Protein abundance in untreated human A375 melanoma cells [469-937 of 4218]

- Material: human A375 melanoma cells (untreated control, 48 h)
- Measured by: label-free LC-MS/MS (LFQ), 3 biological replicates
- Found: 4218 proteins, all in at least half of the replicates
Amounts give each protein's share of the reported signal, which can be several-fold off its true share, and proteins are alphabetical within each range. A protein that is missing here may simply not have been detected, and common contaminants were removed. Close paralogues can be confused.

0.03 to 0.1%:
- ABCE1, ATP-binding cassette sub-family E member 1
- ADSS2, Adenylosuccinate synthetase isozyme 2
- AK1, Adenylate kinase isoenzyme 1
- ALYREF, THO complex subunit 4
- ANXA11, Annexin A11
- ARCN1, Coatomer subunit delta
- BCAP31, B-cell receptor-associated protein 31
- BTF3L4, Transcription factor BTF3 homolog 4
- CALM2, Calmodulin
- CARS1, Cysteine--tRNA ligase, cytoplasmic
- CDC42, Cell division control protein 42 homolog
- CHD4, Chromodomain-helicase-DNA-binding protein 4
- COPE, Coatomer subunit epsilon
- CTSD, Cathepsin D
- DDB1, DNA damage-binding protein 1
- DDT/DDTL, D-dopachrome decarboxylase
- DLD, Dihydrolipoyl dehydrogenase, mitochondrial
- DNM2, Dynamin-2
- ECPAS, Proteasome adapter and scaffold protein ECM29
- EIF3H, Eukaryotic translation initiation factor 3 subunit H
- EIF3I, Eukaryotic translation initiation factor 3 subunit I
- ESD, S-formylglutathione hydrolase
- GLUD1/GLUD2, Glutamate dehydrogenase 1, mitochondrial
- GRHPR, Glyoxylate reductase/hydroxypyruvate reductase
- GSS, Glutathione synthetase
- HMGB2, High mobility group protein B2
- HNRNPUL2, Heterogeneous nuclear ribonucleoprotein U-like protein 2
- IDH1, Isocitrate dehydrogenase [NADP] cytoplasmic
- KPNA2, Importin subunit alpha-1
- MAT2A, S-adenosylmethionine synthase isoform type-2
- MYOF, Myoferlin
- NAMPT, Nicotinamide phosphoribosyltransferase
- NOP56, Nucleolar protein 56
- NOP58, Nucleolar protein 58
- NSUN2, RNA cytosine C(5)-methyltransferase NSUN2
- OLA1, Obg-like ATPase 1
- OTUB1, Ubiquitin thioesterase OTUB1
- PDCD5, Programmed cell death protein 5
- PGLS, 6-phosphogluconolactonase
- PSMC2, 26S proteasome regulatory subunit 7
- PSMD3, 26S proteasome non-ATPase regulatory subunit 3
- PSME1, Proteasome activator complex subunit 1
- RBM39, RNA-binding protein 39
- RCC2, Protein RCC2
- RPL19, Large ribosomal subunit protein eL19
- RPL22, Large ribosomal subunit protein eL22
- RPL27A, Large ribosomal subunit protein uL15
- RPS15, Small ribosomal subunit protein uS19
- SEPTIN9, Septin-9
- SLC25A20, Mitochondrial carnitine/acylcarnitine carrier protein
- SMS, Spermine synthase
- SNRPG/SNRPGP15, Small nuclear ribonucleoprotein G
- SRM, Spermidine synthase
- SRP68, Signal recognition particle subunit SRP68
- SRSF10, Serine/arginine-rich splicing factor 10
- SSBP1, Single-stranded DNA-binding protein, mitochondrial
- SSRP1, FACT complex subunit SSRP1
- SUPT16H, FACT complex subunit SPT16
- TALDO1, Transaldolase
- TNPO1, Transportin-1
- TOMM34, Mitochondrial import receptor subunit TOM34
- TRAP1, Heat shock protein 75 kDa, mitochondrial
- TXNDC5, Thioredoxin domain-containing protein 5
- U2AF2, Splicing factor U2AF 65 kDa subunit
- UGP2, UTP--glucose-1-phosphate uridylyltransferase
- VARS1, Valine--tRNA ligase
- YWHAH, 14-3-3 protein eta

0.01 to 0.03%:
- ABRACL, Costars family protein ABRACL
- ACAT2, Acetyl-CoA acetyltransferase, cytosolic
- ACIN1, Apoptotic chromatin condensation inducer in the nucleus
- ACO2, Aconitate hydratase, mitochondrial
- ACTR1A, Alpha-centractin
- ACTR2, Actin-related protein 2
- ACTR3, Actin-related protein 3
- ADAR, Double-stranded RNA-specific adenosine deaminase
- ADH5, Alcohol dehydrogenase class-3
- ADSL, Adenylosuccinate lyase
- AGPS, Alkyldihydroxyacetonephosphate synthase, peroxisomal
- AHSA1, Activator of 90 kDa heat shock protein ATPase homolog 1
- AIFM1, Apoptosis-inducing factor 1, mitochondrial
- AIMP1, Aminoacyl tRNA synthase complex-interacting multifunctional protein 1
- AIMP2, Aminoacyl tRNA synthase complex-interacting multifunctional protein 2
- AIP, AH receptor-interacting protein
- AKAP12, A-kinase anchor protein 12
- AKR1A1, Aldo-keto reductase family 1 member A1
- ALDH7A1, Alpha-aminoadipic semialdehyde dehydrogenase
- ALDOC, Fructose-bisphosphate aldolase C
- ANKLE2, Ankyrin repeat and LEM domain-containing protein 2
- ANXA4, Annexin A4
- AP2B1, AP-2 complex subunit beta
- API5, Apoptosis inhibitor 5
- APMAP, Adipocyte plasma membrane-associated protein
- APRT, Adenine phosphoribosyltransferase
- ARHGAP1, Rho GTPase-activating protein 1
- ARHGEF1, Rho guanine nucleotide exchange factor 1
- ATAD3A, ATPase family AAA domain-containing protein 3A
- ATP5PD, ATP synthase peripheral stalk subunit d, mitochondrial
- ATP5PO, ATP synthase peripheral stalk subunit OSCP, mitochondrial
- ATXN2L, Ataxin-2-like protein
- B2M, Beta-2-microglobulin
- BCLAF1, Bcl-2-associated transcription factor 1
- BLMH, Bleomycin hydrolase
- BZW2, eIF5-mimic protein 1
- CAPG, Macrophage-capping protein
- CAPN2, Calpain-2 catalytic subunit
- CAPNS1, Calpain small subunit 1
- CAPRIN1, Caprin-1
- CARHSP1, Calcium-regulated heat-stable protein 1
- CAST, Calpastatin
- CAT, Catalase
- CAVIN1, Caveolae-associated protein 1
- CCAR2, Cell cycle and apoptosis regulator protein 2
- CCDC124, Coiled-coil domain-containing protein 124
- CCDC47, PAT complex subunit CCDC47
- CD44, CD44 antigen
- CD74, HLA class II histocompatibility antigen gamma chain
- CDC5L, Cell division cycle 5-like protein
- CDK1, Cyclin-dependent kinase 1
- CDV3, Protein CDV3 homolog
- CKAP5, Cytoskeleton-associated protein 5
- CNDP2, Cytosolic non-specific dipeptidase
- CNN3, Calponin-3
- CNP, 2',3'-cyclic-nucleotide 3'-phosphodiesterase
- COPB2, Coatomer subunit beta'
- COPS2, COP9 signalosome complex subunit 2
- COPS4, COP9 signalosome complex subunit 4
- COX4I1, Cytochrome c oxidase subunit 4 isoform 1, mitochondrial
- COX5A, Cytochrome c oxidase subunit 5A, mitochondrial
- CPNE3, Copine-3
- CPOX, Oxygen-dependent coproporphyrinogen-III oxidase, mitochondrial
- CSNK2A1/CSNK2A3, Casein kinase II subunit alpha
- CSNK2A2, Casein kinase II subunit alpha'
- CSTB, Cystatin-B
- CTNND1, Catenin delta-1
- CTPS1, CTP synthase 1
- CTTN, Src substrate cortactin
- CYB5B, Cytochrome b5 type B
- CYB5R3, NADH-cytochrome b5 reductase 3
- CYCS, Cytochrome c
- CYRIB, CYFIP-related Rac1 interactor B
- DARS1, Aspartate--tRNA ligase, cytoplasmic
- DBI, Acyl-CoA-binding protein
- DBN1, Drebrin
- DBNL, Drebrin-like protein
- DCTN1, Dynactin subunit 1
- DDX19A, ATP-dependent RNA helicase DDX19A
- DDX46, Probable ATP-dependent RNA helicase DDX46
- DDX47, Probable ATP-dependent RNA helicase DDX47
- DDX6, Probable ATP-dependent RNA helicase DDX6
- DKC1, H/ACA ribonucleoprotein complex subunit DKC1
- DNAJA2, DnaJ homolog subfamily A member 2
- DNAJB1, DnaJ homolog subfamily B member 1
- DNAJC7, DnaJ homolog subfamily C member 7
- DPP3, Dipeptidyl peptidase 3
- DSTN, Destrin
- DUT, Deoxyuridine 5'-triphosphate nucleotidohydrolase, mitochondrial
- ECH1, Delta(3,5)-Delta(2,4)-dienoyl-CoA isomerase, mitochondrial
- EDC4, Enhancer of mRNA-decapping protein 4
- EEA1, Early endosome antigen 1
- EHD4, EH domain-containing protein 4
- EIF1, Eukaryotic translation initiation factor 1
- EIF2A, Eukaryotic translation initiation factor 2A
- EIF2S2, Eukaryotic translation initiation factor 2 subunit 2
- EIF3B, Eukaryotic translation initiation factor 3 subunit B
- EIF3D, Eukaryotic translation initiation factor 3 subunit D
- EIF3E, Eukaryotic translation initiation factor 3 subunit E
- EIF3F, Eukaryotic translation initiation factor 3 subunit F
- EIF3J, Eukaryotic translation initiation factor 3 subunit J
- EIF3K, Eukaryotic translation initiation factor 3 subunit K
- EIF3L, Eukaryotic translation initiation factor 3 subunit L
- EIF3M, Eukaryotic translation initiation factor 3 subunit M
- EIF4A3, Eukaryotic initiation factor 4A-III
- EIF4B, Eukaryotic translation initiation factor 4B
- EIF4G2, Eukaryotic translation initiation factor 4 gamma 2
- EIF5, Eukaryotic translation initiation factor 5
- EIF5B, Eukaryotic translation initiation factor 5B
- ELAVL1, ELAV-like protein 1
- ELOB, Elongin-B
- ELOC, Elongin-C
- ENAH, Protein enabled homolog
- EPB41L2, Band 4.1-like protein 2
- ERH, Enhancer of rudimentary homolog
- ERP29, Endoplasmic reticulum resident protein 29
- ERP44, Endoplasmic reticulum resident protein 44
- ETF1, Eukaryotic peptide chain release factor subunit 1
- FARSA, Phenylalanine--tRNA ligase alpha subunit
- FARSB, Phenylalanine--tRNA ligase beta subunit
- FKBP10, Peptidyl-prolyl cis-trans isomerase FKBP10
- FKBP1A, Peptidyl-prolyl cis-trans isomerase FKBP1A
- FTSJ3, pre-rRNA 2'-O-ribose RNA methyltransferase FTSJ3
- FUBP3, Far upstream element-binding protein 3
- GALE, UDP-glucose 4-epimerase
- GALNT2, Polypeptide N-acetylgalactosaminyltransferase 2
- GDI1, Rab GDP dissociation inhibitor alpha
- GFPT1, Glutamine--fructose-6-phosphate aminotransferase [isomerizing] 1
- GLO1, Lactoylglutathione lyase
- GLS, Glutaminase kidney isoform, mitochondrial
- GNAS, Guanine nucleotide-binding protein G(s) subunit alpha isoforms short
- GNE, Bifunctional UDP-N-acetylglucosamine 2-epimerase/N-acetylmannosamine kinase
- GNL3, Guanine nucleotide-binding protein-like 3
- GRPEL1, GrpE protein homolog 1, mitochondrial
- GTF2I, General transcription factor II-I
- GYS1, Glycogen [starch] synthase, muscle
- HADHB, Trifunctional enzyme subunit beta, mitochondrial
- HCFC1, Host cell factor 1
- HINT2, Adenosine 5'-monophosphoramidase HINT2
- HLA-DRA, HLA class II histocompatibility antigen, DR alpha chain
- HLA-DRB1, HLA class II histocompatibility antigen, DRB1 beta chain
- HMGA1, High mobility group protein HMG-I/HMG-Y
- HNRNPH3, Heterogeneous nuclear ribonucleoprotein H3
- HNRNPUL1, Heterogeneous nuclear ribonucleoprotein U-like protein 1
- HP1BP3, Heterochromatin protein 1-binding protein 3
- HPRT1, Hypoxanthine-guanine phosphoribosyltransferase
- HSBP1, Heat shock factor-binding protein 1
- HSD17B4, Peroxisomal multifunctional enzyme type 2
- HSPA6/HSPA7, Heat shock 70 kDa protein 6
- HSPBP1, Hsp70-binding protein 1
- HYPK, Huntingtin-interacting protein K
- IARS2, Isoleucine--tRNA ligase, mitochondrial
- IDH3B, Isocitrate dehydrogenase [NAD] subunit beta, mitochondrial
- IGF2BP1, Insulin-like growth factor 2 mRNA-binding protein 1
- IGF2BP3, Insulin-like growth factor 2 mRNA-binding protein 3
- INPP5F, Phosphatidylinositide phosphatase SAC2
- IPO4, Importin-4
- IPO7, Importin-7
- IPO9, Importin-9
- IRAK4, Interleukin-1 receptor-associated kinase 4
- ITGB1, Integrin beta-1
- JPT1, Jupiter microtubule associated homolog 1
- KPNA3, Importin subunit alpha-4
- KPNA4, Importin subunit alpha-3
- KRT18, Keratin, type I cytoskeletal 18
- LAMB1, Laminin subunit beta-1
- LAMC1, Laminin subunit gamma-1
- LARP1, La-related protein 1
- LASP1, LIM and SH3 domain protein 1
- LMAN1, Protein ERGIC-53
- LMNB2, Lamin-B2
- LRRC47, Leucine-rich repeat-containing protein 47
- LUC7L2, Putative RNA-binding protein Luc7-like 2
- LYPLA2, Acyl-protein thioesterase 2
- MACF1, Microtubule-actin cross-linking factor 1, isoforms 1/2/3/4/5
- MANF, Mesencephalic astrocyte-derived neurotrophic factor
- MAP2K1, Dual specificity mitogen-activated protein kinase kinase 1
- MAPK1, Mitogen-activated protein kinase 1
- MAPRE1, Microtubule-associated protein RP/EB family member 1
- MAT2B, Methionine adenosyltransferase 2 subunit beta
- MCAM, Cell surface glycoprotein MUC18
- MCM2, DNA replication licensing factor MCM2
- MCM3, DNA replication licensing factor MCM3
- MCM5, DNA replication licensing factor MCM5
- MCM6, DNA replication licensing factor MCM6
- MCMBP, Mini-chromosome maintenance complex-binding protein
- MCTS1, Malignant T-cell-amplified sequence 1
- METAP1, Methionine aminopeptidase 1
- METAP2, Methionine aminopeptidase 2
- MKI67, Proliferation marker protein Ki-67
- MLLT11, Protein AF1q
- MRI1, Methylthioribose-1-phosphate isomerase
- MT-CO2, Cytochrome c oxidase subunit 2
- MTA2, Metastasis-associated protein MTA2
- MTDH, Protein LYRIC
- MTHFD2, Bifunctional methylenetetrahydrofolate dehydrogenase/cyclohydrolase, mitochondrial
- MTPN, Myotrophin
- MTREX, Exosome RNA helicase MTR4
- MYBBP1A, Myb-binding protein 1A
- MYG1, MYG1 exonuclease
- MYL12A/MYL12B, Myosin regulatory light chain 12A
- NAA15, N-alpha-acetyltransferase 15, NatA auxiliary subunit
- NANS, N-acetylneuraminate-9-phosphate synthase
- NAP1L4, Nucleosome assembly protein 1-like 4
- NAT10, RNA cytidine acetyltransferase
- NAXE, NAD(P)H-hydrate epimerase
- NCAPD2, Condensin complex subunit 1
- NDUFA8, NADH dehydrogenase [ubiquinone] 1 alpha subcomplex subunit 8
- NDUFAB1, Acyl carrier protein, mitochondrial
- NDUFS1, NADH-ubiquinone oxidoreductase 75 kDa subunit, mitochondrial
- NEDD8, Ubiquitin-like protein NEDD8
- NIT2, Omega-amidase NIT2
- NOLC1, Nucleolar and coiled-body phosphoprotein 1
- NOP2, 28S rRNA (cytosine(4447)-C(5))-methyltransferase
- NPLOC4, Nuclear protein localization protein 4 homolog
- NSFL1C, NSFL1 cofactor p47
- NUCB1, Nucleobindin-1
- NUDT21, Cleavage and polyadenylation specificity factor subunit 5
- NUDT5, ADP-sugar pyrophosphatase
- NUP107, Nuclear pore complex protein Nup107
- NUP155, Nuclear pore complex protein Nup155
- NUP62, Nuclear pore glycoprotein p62
- NUP93, Nuclear pore complex protein Nup93
- PABPC4, Polyadenylate-binding protein 4
- PAFAH1B2, Platelet-activating factor acetylhydrolase IB subunit alpha2
- PAK2, Serine/threonine-protein kinase PAK 2
- PCMT1, Protein-L-isoaspartate(D-aspartate) O-methyltransferase
- PDAP1, 28 kDa heat- and acid-stable phosphoprotein
- PDCD11, Protein RRP5 homolog
- PDHB, Pyruvate dehydrogenase E1 component subunit beta, mitochondrial
- PDLIM1, PDZ and LIM domain protein 1
- PEA15, Astrocytic phosphoprotein PEA-15
- PFDN2, Prefoldin subunit 2
- PFDN4, Prefoldin subunit 4
- PFKP, ATP-dependent 6-phosphofructokinase, platelet type
- PGM1, Phosphoglucomutase-1
- PGM2, Phosphopentomutase
- PICALM, Phosphatidylinositol-binding clathrin assembly protein
- PLAA, Phospholipase A-2-activating protein
- PLOD3, Multifunctional procollagen lysine hydroxylase and glycosyltransferase LH3
- PMPCA, Mitochondrial-processing peptidase subunit alpha
- PPFIBP1, Liprin-beta-1
- PPID, Peptidyl-prolyl cis-trans isomerase D
- PPME1, Protein phosphatase methylesterase 1
- PPP1R14B, Protein phosphatase 1 regulatory subunit 14B
- PPP2CA, Serine/threonine-protein phosphatase 2A catalytic subunit alpha isoform
- PPP5C, Serine/threonine-protein phosphatase 5
- PRKAR1A, cAMP-dependent protein kinase type I-alpha regulatory subunit
- PRMT5, Protein arginine N-methyltransferase 5
- PRPF31, U4/U6 small nuclear ribonucleoprotein Prp31
- PRPS1, Ribose-phosphate pyrophosphokinase 1
- PSIP1, PC4 and SFRS1-interacting protein
- PSMA3, Proteasome subunit alpha type-3
- PSMA4, Proteasome subunit alpha type-4
- PSMA6, Proteasome subunit alpha type-6
- PSMB2, Proteasome subunit beta type-2
- PSMB3, Proteasome subunit beta type-3
- PSMB4, Proteasome subunit beta type-4
- PSMB7, Proteasome subunit beta type-7
- PSMD12, 26S proteasome non-ATPase regulatory subunit 12
- PSMD14, 26S proteasome non-ATPase regulatory subunit 14
- PSMD4, 26S proteasome non-ATPase regulatory subunit 4
- PSMD5, 26S proteasome non-ATPase regulatory subunit 5
- PSMD6, 26S proteasome non-ATPase regulatory subunit 6
- PSME2, Proteasome activator complex subunit 2
- PTMA, Prothymosin alpha
- PTMS, Parathymosin
- PXN, Paxillin
- QDPR, Dihydropteridine reductase
- RAB10, Ras-related protein Rab-10
- RAB11B/RAB11A, Ras-related protein Rab-11B
- RAB14, Ras-related protein Rab-14
- RAB1B, Ras-related protein Rab-1B
- RAB5C, Ras-related protein Rab-5C
- RAC1, Ras-related C3 botulinum toxin substrate 1
- RALY, RNA-binding protein Raly
- RANBP2, E3 SUMO-protein ligase RanBP2
- RANGAP1, Ran GTPase-activating protein 1
- RAVER1, Ribonucleoprotein PTB-binding 1
- RBBP7, Histone-binding protein RBBP7
- RBM14, RNA-binding protein 14
- RBM3, RNA-binding protein 3
- RBM8A, RNA-binding protein 8A
- RCN1, Reticulocalbin-1
- RCN2, Reticulocalbin-2
- RECQL, ATP-dependent DNA helicase Q1
- RFC4, Replication factor C subunit 4
- RHOA, Transforming protein RhoA
- RPA1, Replication protein A 70 kDa DNA-binding subunit
- RPA3, Replication protein A 14 kDa subunit
- RPL15, Large ribosomal subunit protein eL15
- RPL24, Large ribosomal subunit protein eL24
- RPL27, Large ribosomal subunit protein eL27
- RPL29, Large ribosomal subunit protein eL29
- RPL30, Large ribosomal subunit protein eL30
- RPL32, Large ribosomal subunit protein eL32
- RPL35, Large ribosomal subunit protein uL29
- RPL36, Large ribosomal subunit protein eL36
- RPN2, Dolichyl-diphosphooligosaccharide--protein glycosyltransferase subunit 2
- RPRD1B, Regulation of nuclear pre-mRNA domain-containing protein 1B
- RPS23, Small ribosomal subunit protein uS12
- RPS24, Small ribosomal subunit protein eS24
- RPS26/RPS26P11, Small ribosomal subunit protein eS26
- RPS27L, Ribosomal protein eS27-like
- RPS29, Small ribosomal subunit protein uS14
- RPS6KA3, Ribosomal protein S6 kinase alpha-3
- RRP12, RRP12-like protein
- RSL1D1, Ribosomal L1 domain-containing protein 1
- RSU1, Ras suppressor protein 1
- RTCB, RNA-splicing ligase RtcB homolog
- S100A4, Protein S100-A4
- S100B, Protein S100-B
- SAE1, SUMO-activating enzyme subunit 1
- SAFB, Scaffold attachment factor B1
- SARNP, SAP domain-containing ribonucleoprotein
- SCRN1, Secernin-1
- SEC22B, Vesicle-trafficking protein SEC22b
- SEPTIN11, Septin-11
- SEPTIN2, Septin-2
- SEPTIN7, Septin-7
- SERPINB6, Serpin B6
- SF1, Splicing factor 1
- SF3A1, Splicing factor 3A subunit 1
- SF3A3, Splicing factor 3A subunit 3
- SFN, 14-3-3 protein sigma
- SFXN1, Sideroflexin-1
- SH3KBP1, SH3 domain-containing kinase-binding protein 1
- SKP1, S-phase kinase-associated protein 1
- SLC25A3, Solute carrier family 25 member 3
- SLC25A6, ADP/ATP translocase 3
- SLK, STE20-like serine/threonine-protein kinase
- SMC1A, Structural maintenance of chromosomes protein 1A
- SMC2, Structural maintenance of chromosomes protein 2
- SMC3, Structural maintenance of chromosomes protein 3
- SMC4, Structural maintenance of chromosomes protein 4
- SMPD4, Sphingomyelin phosphodiesterase 4
- SNRPA, U1 small nuclear ribonucleoprotein A
- SNRPA1, U2 small nuclear ribonucleoprotein A'
- SNRPD1, Small nuclear ribonucleoprotein Sm D1
- SNRPE, Small nuclear ribonucleoprotein E
- SNRPF, Small nuclear ribonucleoprotein F
- SNU13, NHP2-like protein 1
- SNX5, Sorting nexin-5
- SRP54, Signal recognition particle subunit SRP54
- SRP9, Signal recognition particle 9 kDa protein
- SRPRA, Signal recognition particle receptor subunit alpha
- SRRM2, Serine/arginine repetitive matrix protein 2
- SRRT, Serrate RNA effector molecule homolog
- SRSF2, Serine/arginine-rich splicing factor 2
- SRSF6, Serine/arginine-rich splicing factor 6
- ST13/ST13P4, Hsc70-interacting protein
- STAU1, Double-stranded RNA-binding protein Staufen homolog 1
- SUB1, Activated RNA polymerase II transcriptional coactivator p15
- SUCLG2, Succinate--CoA ligase [GDP-forming] subunit beta, mitochondrial
- SUGT1, Protein SGT1 homolog
- TARDBP, TAR DNA-binding protein 43
- TCOF1, Treacle protein
- TFRC, Transferrin receptor protein 1
- THBS1, Thrombospondin-1
- THRAP3, Thyroid hormone receptor-associated protein 3
- TIMM44, Mitochondrial import inner membrane translocase subunit TIM44
- TIPRL, TIP41-like protein
- TMED10, Transmembrane emp24 domain-containing protein 10
- TMEM43, Transmembrane protein 43
- TPD52L2, Tumor protein D54
- TPM1, Tropomyosin alpha-1 chain
- TRIM25, E3 ubiquitin/ISG15 ligase TRIM25
- TRMT10C, tRNA methyltransferase 10 homolog C
- TSNAX, Translin-associated protein X
- TSR1, Pre-rRNA-processing protein TSR1 homolog
- TTLL12, Tubulin--tyrosine ligase-like protein 12
- TUBA1C, Tubulin alpha-1C chain
- TUBB6, Tubulin beta-6 chain
- TWF1, Twinfilin-1
- TXNDC17, Thioredoxin domain-containing protein 17
- TXNL1, Thioredoxin-like protein 1
- TYMS, Thymidylate synthase
- U2AF1, Splicing factor U2AF 35 kDa subunit
- UAP1, UDP-N-acetylhexosamine pyrophosphorylase
- UBAP2L, Ubiquitin-associated protein 2-like
- UBE2D3/UBE2D2, Ubiquitin-conjugating enzyme E2 D3
- UBE2K, Ubiquitin-conjugating enzyme E2 K
- UBE2L3, Ubiquitin-conjugating enzyme E2 L3
- UBE2M, NEDD8-conjugating enzyme Ubc12
- UBE2V2, Ubiquitin-conjugating enzyme E2 variant 2
- UBR4, E3 ubiquitin-protein ligase UBR4
- UBXN1, UBX domain-containing protein 1
- UGDH, UDP-glucose 6-dehydrogenase
- UGGT1, UDP-glucose:glycoprotein glucosyltransferase 1
- UMPS, Uridine 5'-monophosphate synthase
- UPF1, Regulator of nonsense transcripts 1
- UQCRC1, Cytochrome b-c1 complex subunit 1, mitochondrial
- USO1, General vesicular transport factor p115
- USP14, Ubiquitin carboxyl-terminal hydrolase 14
- USP7, Ubiquitin carboxyl-terminal hydrolase 7
- UTP14A, U3 small nucleolar RNA-associated protein 14 homolog A
- VBP1, Prefoldin subunit 3
- VDAC2, Non-selective voltage-gated ion channel VDAC2
- VPS35, Vacuolar protein sorting-associated protein 35
- XRN2, 5'-3' exoribonuclease 2
- ZPR1, Zinc finger protein ZPR1
- ZYX, Zyxin